## Homo sapiens DHFR2 (Dihydrofolate reductase 2, mitochondrial)

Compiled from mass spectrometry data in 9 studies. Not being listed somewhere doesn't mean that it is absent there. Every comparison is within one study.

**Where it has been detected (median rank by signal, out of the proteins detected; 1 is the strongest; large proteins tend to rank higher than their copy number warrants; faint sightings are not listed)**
• RPE1 cells	no. 2200 of 4200 (2 studies, 720 to 3700)
• SEM cells	no. 3500 of 8100 (1 study)
• HEK293T cells	no. 3900 of 9800 (2 studies, 2700 to 5100)
• HFFF-TERT fibroblasts (Homo sapiens with human cytomegalovirus)	no. 3800 of 5800 (1 study)
• fibroblasts	no. 4700 of 6800 (1 study)

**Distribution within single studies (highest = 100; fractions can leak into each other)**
• haematopoietic and lymphoid cancer cell lines 100, soft tissue cancer cell lines 55, large intestine cancer cell lines 49, prostate cancer cell lines 48, down to thyroid cancer cells 8

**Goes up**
• palbociclib alone (enlarged) vs palbociclib plus Torin1 for 6 days — human RPE1 cells arrested in G1 with palbociclib — 1.7× (n=3)

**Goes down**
• osteogenic induction for 14 days vs growth medium (day 0), mock control cells — human ASC/TERT1 adipose-derived mesenchymal stem cells carrying an empty vector — 2× (n=3)
• osteogenic induction for 14 days vs growth medium (day 0), control shRNA cells — human ASC/TERT1 adipose-derived mesenchymal stem cells carrying a control shRNA vector — 3× (n=3)
• CTCF degradation by IAA (48 h) vs untreated — human SEM B-cell acute lymphoblastic leukemia cells carrying an auxin-inducible degron on CTCF — 1.4× (n=3)